# PG 38:3

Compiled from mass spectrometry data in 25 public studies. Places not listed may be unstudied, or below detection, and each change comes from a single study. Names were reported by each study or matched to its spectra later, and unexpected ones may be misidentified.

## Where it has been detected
liver (Mus musculus) — 4 studies
sciatic nerve (Mus musculus) — 3 studies
Huh-7 Lok cells (Homo sapiens) — 2 studies
kidney (Mus musculus) — 2 studies
white adipose tissue (Homo sapiens) — 1 study
Huh7 cells (Homo sapiens) — 1 study
GSC 8-11 cells (Homo sapiens) — 1 study
BT-549 cells (Homo sapiens) — 1 study
prostate (Homo sapiens) — 1 study
brain organoids (Homo sapiens) — 1 study
Hep3B cells (Homo sapiens) — 1 study
blood plasma (Mus musculus) — 1 study
retina (Mus musculus) — 1 study
dorsal root ganglion (Mus musculus) — 1 study
skeletal muscle (Mus musculus) — 1 study
RAW264.7 cells (Mus musculus) — 1 study
entorhinal cortex (Mus musculus) — 1 study
primary visual cortex (Mus musculus) — 1 study
CH12 cells (Mus musculus) — 1 study
Neuro2A cells (Mus musculus) — 1 study
colon (Rattus norvegicus) — 1 study
intestinal neoplasm (Rattus norvegicus) — 1 study

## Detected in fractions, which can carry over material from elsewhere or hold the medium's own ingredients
corpus luteum, lipid droplets (Bos taurus) — 1 study
RAW264.7 cells, dense microsomes (Mus musculus) — 1 study
RAW264.7 cells, mitochondria (Mus musculus) — 1 study
RAW264.7 cells, nucleus (Mus musculus) — 1 study
RAW264.7 cells, plasma membrane (Mus musculus) — 1 study
gastrocnemius muscle, mitochondria (Rattus norvegicus) — 1 study

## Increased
thioglycollate-elicited peritoneal macrophages of male mice; high cholesterol/high fat diet vs normal diet, both Ldlr knockout: 2.8× (n=9)
thioglycollate-elicited peritoneal macrophages of male mice; Ldlr knockout vs wild type, both on high cholesterol/high fat diet: 1.8× (n=9)

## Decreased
colon of rats; fish oil vs no fish oil, both with AOM: 2.3× (n=3)
liver of adult male C57BL/6JRcc mice; high-fat diet vs control diet after lactation, control diet from mother and during lactation: 2.6× (n=3)